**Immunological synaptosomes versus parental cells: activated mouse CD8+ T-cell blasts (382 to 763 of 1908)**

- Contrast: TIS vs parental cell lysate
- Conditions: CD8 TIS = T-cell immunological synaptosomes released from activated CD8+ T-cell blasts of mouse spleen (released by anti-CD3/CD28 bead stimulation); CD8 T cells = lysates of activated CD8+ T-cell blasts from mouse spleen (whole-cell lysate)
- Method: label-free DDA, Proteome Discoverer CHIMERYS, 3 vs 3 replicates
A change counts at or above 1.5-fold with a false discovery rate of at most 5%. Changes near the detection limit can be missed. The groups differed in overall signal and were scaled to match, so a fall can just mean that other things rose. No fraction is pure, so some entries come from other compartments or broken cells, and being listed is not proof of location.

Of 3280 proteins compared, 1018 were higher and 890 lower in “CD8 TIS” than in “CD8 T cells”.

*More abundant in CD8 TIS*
Naa35 [Q6PHQ8]: 50×, q=0.006; Itgal [P24063]: 50×, q=2e-05; Epb41l2 [O70318]: 49×, q=6e-05; Clic4 [Q9QYB1]: 49×, q=3e-05; Rab8b [P61028]: 49×, q=0.0001; Depdc1b [Q8BH88]: 48×, q=0.0009; Rdx [P26043]: 47×, q=2e-05; Gng5 [Q80SZ7]: 47×, q=0.001; Slc29a1 [Q9JIM1]: 47×, q=6e-05; Emb [P21995]: 47×, q=2e-05; Srgap2 [Q91Z67]: 47×, q=6e-05; Slc1a4 [O35874]: 46×, q=0.0003; Tk1 [P04184]: 46×, q=4e-05; Tbc1d10b [Q8BHL3]: 46×, q=0.0005; Cd48 [P18181]: 45×, q=2e-05; Stxbp3 [Q60770]: 45×, q=4e-05; Hbs1l [Q69ZS7]: 45×, q=0.0008; Tmem30a [Q8VEK0]: 44×, q=7e-05; Slamf1 [Q9QUM4]: 44×, q=0.0003; Epb41 [P48193]: 43×, q=0.0006; Efr3a [Q8BG67]: 43×, q=3e-05.
Plekho2 [Q8K124]: 42×, q=0.0003; Gltp [Q9JL62]: 42×, q=2e-05; Sntb2 [Q61235]: 42×, q=6e-05; Kras [P32883]: 42×, q=0.0002; Cd82 [P40237]: 41×, q=6e-05; Atp11c [Q9QZW0]: 41×, q=0.0007; Nckap1l [Q8K1X4]: 41×, q=2e-05; Rala [P63321]: 41×, q=8e-05; Ezr [P26040]: 40×, q=8e-05; St14 [P56677]: 40×, q=0.0005; Msn [P26041]: 39×, q=4e-05; H2-K1 [P01901]: 39×, q=7e-05; Atp1a1 [Q8VDN2]: 39×, q=3e-05; Zdhhc20 [Q5Y5T1]: 39×, q=0.002; Kpna6 [O35345]: 39×, q=0.0008; Itm2b [O89051]: 38×, q=0.0002; Niban1 [Q3UW53]: 38×, q=8e-05; Bsg [P18572]: 37×, q=2e-05; Ehd3 [Q9QXY6]: 37×, q=4e-05; Lat [O54957]: 37×, q=8e-05; Itgb2 [P11835]: 37×, q=2e-05.
Slc38a2 [Q8CFE6]: 37×, q=4e-05; Cd6 [Q61003]: 37×, q=0.0002; Rnf149 [Q3U2C5]: 37×, q=0.001; Slc3a2 [P10852]: 36×, q=8e-05; Ptprc [P06800]: 36×, q=2e-05; Itgb5 [O70309]: 35×, q=0.001; Ltb4r [O88855]: 35×, q=0.0001; Rap1b [Q99JI6]: 35×, q=8e-05; Rap2c [Q8BU31]: 35×, q=3e-05; Itgb1bp1 [O35671]: 34×, q=0.0008; Tbc1d10c [Q8C9V1]: 34×, q=4e-05; Sema4a [Q62178]: 34×, q=0.0004; Maff [O54791]: 34×, q=0.0005; Ldlr [P35951]: 34×, q=0.0002; Adgre5 [Q9Z0M6]: 34×, q=4e-05; Ifnar2 [O35664]: 34×, q=0.0004; Flot2 [Q60634]: 33×, q=0.001; Dcun1d3 [Q8K0V2]: 33×, q=0.001; Slco3a1 [Q8R3L5]: 33×, q=0.004; Ist1 [Q9CX00]: 32×, q=8e-05; Dip2a [Q8BWT5]: 32×, q=0.0003.
Ifitm3 [Q9CQW9]: 32×, q=2e-05; Adcy7 [P51829]: 31×, q=0.002; Itgb1 [P09055]: 31×, q=5e-05; Scarb1 [Q61009]: 31×, q=0.0005; Mapk14 [P47811]: 31×, q=0.0002; Slc7a1 [Q09143]: 31×, q=0.002; Abcb1b [P06795]: 31×, q=0.0001; Pitpnm1 [O35954]: 31×, q=0.001; Dstn [Q9R0P5]: 31×, q=0.0003; Cdc42 [P60766]: 31×, q=0.0003; Rasa2 [P58069]: 30×, q=0.0002; Selplg [Q62170]: 29×, q=8e-05; Slc6a9 [P28571]: 29×, q=0.0005; Aida [Q8C4Q6]: 29×, q=0.0004; Il2ra [P01590]: 29×, q=5e-05; Stub1 [Q9WUD1]: 29×, q=0.0001; Kdm5a [Q3UXZ9]: 29×, q=0.0004; Skap1 [Q3UUV5]: 28×, q=0.0004; Fyn [P39688]: 28×, q=2e-05; Thoc1 [Q8R3N6]: 28×, q=0.0001; Sypl1 [O09117]: 28×, q=0.0005.
Bcl11b [Q99PV8]: 28×, q=0.003; Glipr1 [Q9CWG1]: 28×, q=0.004; Slc12a4 [Q9JIS8]: 28×, q=0.0003; Gnai3 [Q9DC51]: 27×, q=2e-05; Bst2 [Q8R2Q8]: 27×, q=0.0001; Sema4d [O09126]: 27×, q=3e-05; Ppp1r18 [Q8BQ30]: 27×, q=6e-05; Lin7c [O88952]: 27×, q=6e-05; Cd84 [Q18PI6]: 26×, q=3e-05; Mtmr1 [Q9Z2C4]: 26×, q=0.0007; Rpl32 [P62911]: 26×, q=0.0004; Racgap1 [Q9WVM1]: 26×, q=4e-05; Abcc4 [E9Q236]: 26×, q=0.03; Jak1 [P52332]: 26×, q=7e-05; F2rl1 [P55086]: 26×, q=0.0008; Gnai2 [P08752]: 26×, q=2e-05; Niban2 [Q8R1F1]: 26×, q=0.003; Dicer1 [Q8R418]: 26×, q=0.001; Flvcr1 [B2RXV4]: 26×, q=0.0003; Irgm2 [A0A140LIF8]: 25×, q=0.0002; Fkbp8 [O35465]: 25×, q=0.002.
Stk10 [O55098]: 25×, q=6e-05; Rhog [P84096]: 25×, q=0.0001; Arpc1a [Q9R0Q6]: 25×, q=0.0003; Sytl2 [Q99N50]: 25×, q=0.0003; Fyb1 [O35601]: 24×, q=4e-05; Dst [Q91ZU6]: 24×, q=0.0002; Gpc1 [Q9QZF2]: 24×, q=0.0004; Dtnb [O70585]: 24×, q=0.0003; Vamp8 [O70404]: 24×, q=0.0002; Tmc6 [Q7TN60]: 24×, q=0.0002; Cldnd1 [Q9CQX5]: 24×, q=0.0004; Icam1 [P13597]: 24×, q=5e-05; Clta [O08585]: 24×, q=0.004; Gimap3 [Q99MI6]: 24×, q=0.0004; Gna13 [P27601]: 23×, q=2e-05; Ubash3a [Q3V3E1]: 23×, q=2e-05; QNG1 [G3X8U3]: 23×, q=0.0007; Rheb [Q921J2]: 23×, q=0.0004; Ptprcap [Q64697]: 23×, q=5e-05; Ogfr [Q99PG2]: 23×, q=0.0004; Arrdc1 [Q99KN1]: 23×, q=8e-05.
Flna [Q8BTM8]: 23×, q=0.0008; Tfrc [Q62351]: 23×, q=3e-05; Atp2b1 [G5E829]: 22×, q=2e-05; Dock10 [Q8BZN6]: 22×, q=2e-05; Chmp3 [Q9CQ10]: 22×, q=9e-05; Plxnb2 [B2RXS4]: 22×, q=9e-05; Pals2 [Q9JLB0]: 22×, q=4e-05; Nt5e [Q61503]: 21×, q=5e-05; Ptp4a2 [O70274]: 21×, q=0.0004; Wnk1 [P83741]: 21×, q=0.001; Igf2r [Q07113]: 21×, q=0.0005; Rhof [Q8BYP3]: 21×, q=0.0002; Ncstn [P57716]: 21×, q=3e-05; C3 [P01027]: 21×, q=0.002; Arf5 [P84084]: 21×, q=0.0006; Abi1 [Q8CBW3]: 21×, q=0.0003; Rab8a [P55258]: 21×, q=4e-05; Llgl1 [Q80Y17]: 20×, q=0.0009; Tmc8 [Q7TN58]: 20×, q=0.005; Myo1e [E9Q634]: 20×, q=0.002; Wasf2 [Q8BH43]: 20×, q=6e-05.
Pcnt [P48725]: 20×, q=0.002; Itgb7 [P26011]: 20×, q=6e-05; Vps37b [Q8R0J7]: 20×, q=0.0002; Selenot [P62342]: 20×, q=0.003; Prpf4 [Q9DAW6]: 20×, q=0.0009; Cmtm6 [Q9CZ69]: 20×, q=0.004; Pi4ka [E9Q3L2]: 20×, q=7e-05; Cyfip2 [Q5SQX6]: 20×, q=2e-05; Slc39a6 [Q8C145]: 20×, q=0.0001; Tnfaip3 [Q60769]: 20×, q=0.0002; Gsk3b [Q9WV60]: 19×, q=0.001; Hras [Q61411]: 19×, q=0.0002; Pttg1ip [Q8R143]: 19×, q=6e-05; Transmembrane protein C16orf54 homolog (Q8C708): 19×, q=0.001; Slc2a3 [P32037]: 19×, q=0.0002; Gpaa1 [Q9WTK3]: 19×, q=0.002; Adss2 [P46664]: 19×, q=0.002; Clcn3 [P51791]: 19×, q=0.0003; Abr [Q5SSL4]: 19×, q=0.0008; Lck [P06240]: 19×, q=4e-05; Tnfrsf26 [P83626]: 18×, q=0.001.

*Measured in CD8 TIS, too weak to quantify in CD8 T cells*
Gnl3l [Q6PGG6]: 3/3 replicates; Il27ra [O70394]: 3/3 replicates; Slc23a2 [Q9EPR4]: 3/3 replicates; Arhgap12 [Q8C0D4]: 3/3 replicates; Cnpy3 [Q9DAU1]: 3/3 replicates; Snx18 [Q91ZR2]: 3/3 replicates; Cd55 [Q61475]: 3/3 replicates; Insr [P15208]: 3/3 replicates; Jak2 [Q62120]: 3/3 replicates; Plekhb2 [Q9QZC7]: 3/3 replicates; Tmem192 [Q9CXT7]: 3/3 replicates; Fbxo21 [Q8VDH1]: 3/3 replicates; Slc4a2 [P13808]: 3/3 replicates; Arhgap10 [Q6Y5D8]: 3/3 replicates; Jup [Q02257]: 3/3 replicates; Mtss1 [Q8R1S4]: 3/3 replicates; Cd96 [Q3U0X8]: 3/3 replicates; Rab23 [P35288]: 3/3 replicates; Hint3 [Q9CPS6]: 3/3 replicates; Ubtd1 [Q91WB7]: 3/3 replicates; Arap2 [Q8BZ05]: 3/3 replicates; Dipk2a [Q3USZ8]: 3/3 replicates; Srgap3 [Q812A2]: 3/3 replicates; Thbs4 [Q9Z1T2]: 3/3 replicates; Uvrag [Q8K245]: 3/3 replicates; Rfk [Q8CFV9]: 3/3 replicates; Sidt1 [Q6AXF6]: 3/3 replicates; Gpx3 [P46412]: 3/3 replicates; Tmem94 [Q7TSH8]: 3/3 replicates.
Exoc6b [A6H5Z3]: 3/3 replicates; Abca3 [Q8R420]: 3/3 replicates; Gna12 [P27600]: 3/3 replicates; Eef2kmt [Q3UZW7]: 3/3 replicates; Sppl2b [Q3TD49]: 3/3 replicates; Slc43a2 [Q8CGA3]: 3/3 replicates; Kiaa0319l [Q8K135]: 3/3 replicates; Arl15 [Q8BGR6]: 3/3 replicates; Ccnyl1 [D3YUJ3]: 3/3 replicates; Spns1 [Q8R0G7]: 3/3 replicates; Usp46 [P62069]: 3/3 replicates; Ciao2b [Q9D187]: 3/3 replicates; Zbtb1 [Q91VL9]: 3/3 replicates; Mfsd5 [Q921Y4]: 3/3 replicates; Ercc3 [P49135]: 3/3 replicates.

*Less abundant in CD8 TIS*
Ccdc22 [Q9JIG7]: 32×, q=0.005; Adk [P55264]: 31×, q=0.002; Rpl7l1 [Q9D8M4]: 31×, q=0.03; Dis3 [Q9CSH3]: 31×, q=0.004; Nt5c [Q9JM14]: 30×, q=0.004; Nup54 [Q8BTS4]: 30×, q=0.01; Gys1 [Q9Z1E4]: 30×, q=0.0007; Skic3 [F8VPK0]: 29×, q=0.0007; Ncbp1 [Q3UYV9]: 28×, q=0.009; Hmgb2 [P30681]: 28×, q=0.001; Adar [Q99MU3]: 28×, q=0.007.
Ythdf2 [Q91YT7]: 28×, q=0.002; Smarcc1 [P97496]: 28×, q=0.0002; H1-4 [P43274]: 28×, q=0.001; Setd3 [Q91WC0]: 27×, q=0.0004; Macroh2a1 [Q9QZQ8]: 27×, q=0.0003; Emg1 [O35130]: 27×, q=0.0004; DSCC1 [Q14AI0]: 27×, q=0.002; Hat1 [Q8BY71]: 27×, q=0.007; Nap1l1 [P28656]: 26×, q=0.008; Mpnd [Q3TV65]: 26×, q=0.001; Cul4a [Q3TCH7]: 26×, q=0.004.
Urb1 [Q571H0]: 26×, q=0.02; Pgm3 [Q9CYR6]: 26×, q=0.003; Mphosph10 [Q810V0]: 25×, q=0.002; Ttc39b [Q8BYY4]: 25×, q=0.01; Mrpl4 [Q9DCU6]: 25×, q=0.02; Snrnp40 [Q6PE01]: 25×, q=0.0001; Gclc [P97494]: 25×, q=0.004; Cd4 [P06332]: 24×, q=0.02; Atxn2l [Q7TQH0]: 24×, q=0.0005; Lsm3 [P62311]: 23×, q=0.007; Ufl1 [Q8CCJ3]: 23×, q=0.0004.
Mrfap1 [Q9CQL7]: 23×, q=0.005; Ssr4 [Q62186]: 23×, q=0.02; Iars2 [Q8BIJ6]: 22×, q=0.002; Tra2a [Q6PFR5]: 22×, q=0.0004; Txndc5 [Q91W90]: 22×, q=0.02; Pafah1b2 [Q61206]: 22×, q=0.002; Supt6h [Q62383]: 22×, q=0.008; Ints1 [Q6P4S8]: 22×, q=0.006; Psmb8 [P28063]: 21×, q=0.03; Kif22 [Q3V300]: 21×, q=0.001; Gfm1 [Q8K0D5]: 21×, q=0.01.
Safb [D3YXK2]: 21×, q=0.003; Tubg1 [P83887]: 21×, q=0.002; Padi2 [Q08642]: 20×, q=0.008; Pygl [Q9ET01]: 20×, q=0.002; Hadhb [Q99JY0]: 20×, q=0.02; Nle1 [Q8VEJ4]: 20×, q=0.001; Ssu72 [Q9CY97]: 20×, q=0.02; Mtch2 [Q791V5]: 20×, q=0.03; Sin3a [Q60520]: 20×, q=0.003; Set [Q9EQU5]: 20×, q=0.002; Ap3d1 [O54774]: 19×, q=0.002.
Brix1 [Q9DCA5]: 19×, q=0.001; Ppme1 [Q8BVQ5]: 19×, q=0.006; Thrap3 [Q569Z6]: 19×, q=0.0007; Naa25 [Q8BWZ3]: 19×, q=0.03; Cbx3 [P23198]: 19×, q=0.0007; Fam162a [Q9D6U8]: 18×, q=0.003; Cdipt [Q8VDP6]: 18×, q=0.04; Farsb [Q9WUA2]: 18×, q=0.02; Htt [P42859]: 18×, q=0.03; Bop1 [P97452]: 18×, q=0.008; Uchl5 [Q9WUP7]: 18×, q=0.004.
Gtf2b [P62915]: 18×, q=0.02; Pnn [O35691]: 17×, q=0.0005; Ctcf [Q61164]: 17×, q=0.004; Rcl1 [Q9JJT0]: 17×, q=0.0009; Psme3 [P61290]: 17×, q=0.005; Rps17 [P63276]: 17×, q=0.01; Pola2 [P33611]: 17×, q=0.0002; Gmppb [Q8BTZ7]: 17×, q=0.0009; Pdhb [Q9D051]: 17×, q=0.002; H2bc9 [Q64478]: 17×, q=0.001; Mrps30 [Q9D0G0]: 17×, q=0.01.
Exosc7 [Q9D0M0]: 17×, q=0.004; Med14 [A2ABV5]: 17×, q=0.002; Il4r [P16382]: 17×, q=0.02; Nop53 [Q8BK35]: 16×, q=0.01; Nudt2 [P56380]: 16×, q=0.03; Timm50 [Q9D880]: 16×, q=0.05; Pnpt1 [Q8K1R3]: 16×, q=0.008; Fnta [Q61239]: 16×, q=0.04; Snu13 [Q9D0T1]: 16×, q=0.03; Dnm1l [Q8K1M6]: 16×, q=0.009; Aifm1 [Q9Z0X1]: 16×, q=0.02.
Timm23 [Q9WTQ8]: 16×, q=0.0006; Xab2 [Q9DCD2]: 15×, q=0.02; Nln [Q91YP2]: 15×, q=0.01; Klhdc4 [Q921I2]: 15×, q=0.01; Washc4 [Q3UMB9]: 15×, q=0.02; Cul4b [A2A432]: 15×, q=0.02; Cyld [Q80TQ2]: 15×, q=0.03; Nup133 [Q8R0G9]: 15×, q=0.01; Naa50 [Q6PGB6]: 14×, q=0.01; Ebna1bp2 [Q9D903]: 14×, q=0.0007; Cherp [Q8CGZ0]: 14×, q=0.03.
Timm44 [O35857]: 14×, q=0.001; Cyb5a [P56395]: 14×, q=0.03; Zbtb8os [Q505B7]: 14×, q=0.01; Manf [Q9CXI5]: 14×, q=0.01; Atp5f1b [P56480]: 14×, q=0.002; Tomm40 [Q9QYA2]: 14×, q=0.03; Rnaseh2b [Q80ZV0]: 14×, q=0.009; Pik3r4 [Q8VD65]: 14×, q=0.02; Prkab1 [Q9R078]: 13×, q=0.007; Get4 [Q9D1H7]: 13×, q=0.008; Prmt3 [Q922H1]: 13×, q=0.04.
Pmpcb [Q9CXT8]: 13×, q=0.03; Letm1 [Q9Z2I0]: 13×, q=0.04; Idh2 [P54071]: 13×, q=0.001; Ikbke [Q9R0T8]: 13×, q=0.01; Tacc3 [Q9JJ11]: 13×, q=0.02; Slfn2 [Q9Z0I6]: 13×, q=0.05; Sdad1 [Q80UZ2]: 13×, q=0.02; Cwf19l1 [Q8CI33]: 13×, q=0.004; Fnbp4 [Q6ZQ03]: 13×, q=0.002; Cebpz [P53569]: 13×, q=0.002; Grsf1 [Q8C5Q4]: 12×, q=0.01.
Srm [Q64674]: 12×, q=0.005; Thop1 [Q8C1A5]: 12×, q=0.005; Cert1 [Q9EQG9]: 12×, q=0.02; Parp9 [Q8CAS9]: 12×, q=0.01; Cox5b [P19536]: 12×, q=0.0009; Sun2 [Q8BJS4]: 12×, q=0.002; Scpep1 [Q920A5]: 12×, q=0.002; Agk [Q9ESW4]: 12×, q=0.01; Tsn [Q62348]: 12×, q=0.03; Xrcc6 [P23475]: 12×, q=0.03; Tnpo1 [Q8BFY9]: 12×, q=0.02.
Pes1 [Q9EQ61]: 12×, q=0.0001; Phpt1 [Q9DAK9]: 12×, q=0.0009; Wdr12 [Q9JJA4]: 12×, q=0.0008; FAM120A [Q6A0A9]: 12×, q=0.004; Cdc73 [Q8JZM7]: 11×, q=0.007; Hdgf [P51859]: 11×, q=0.009; Rbbp4 [Q60972]: 11×, q=0.0009; Ltn1 [Q6A009]: 11×, q=0.04; Raver1 [Q9CW46]: 11×, q=0.01; Hnrnpab [Q99020]: 11×, q=0.004; Xpot [Q9CRT8]: 11×, q=0.009.
Xpo4 [Q9ESJ0]: 11×, q=0.002; Fus [P56959]: 11×, q=0.02; Rpa3 [Q9CQ71]: 11×, q=0.004; Syne1 [Q6ZWR6]: 11×, q=0.04; Ndufv2 [Q9D6J6]: 11×, q=0.003; Lrrc47 [Q505F5]: 11×, q=0.0008; Idh3a [Q9D6R2]: 11×, q=0.0004; Trim56 [Q80VI1]: 11×, q=0.02; Lonp1 [Q8CGK3]: 10×, q=0.0004; Smad3 [Q8BUN5]: 10×, q=0.01; Kpna1 [Q60960]: 10×, q=0.005.
Zmat2 [Q9CPW7]: 10×, q=0.007; Zmiz1 [Q6P1E1]: 10×, q=0.03; Ndufs2 [Q91WD5]: 10×, q=0.05; Angel2 [Q8K1C0]: 10×, q=0.002; Ccar2 [Q8VDP4]: 10×, q=0.008; Rpl22 [P67984]: 10×, q=0.01; Actc1 [P68033]: 10×, q=0.03; Smarce1 [O54941]: 10×, q=0.002; Cfdp1 [O88271]: 9.9×, q=0.02; Cluh [Q5SW19]: 9.9×, q=0.002; Utp15 [Q8C7V3]: 9.9×, q=0.0003.
Dnajb11 [Q99KV1]: 9.9×, q=0.009; Ubtf [P25976]: 9.7×, q=0.0004.

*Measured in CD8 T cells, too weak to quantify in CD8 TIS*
Cstf2 [Q8BIQ5]: 3/3 replicates; Cmss1 [Q9CZT6]: 3/3 replicates; Mrpl15 [Q9CPR5]: 3/3 replicates.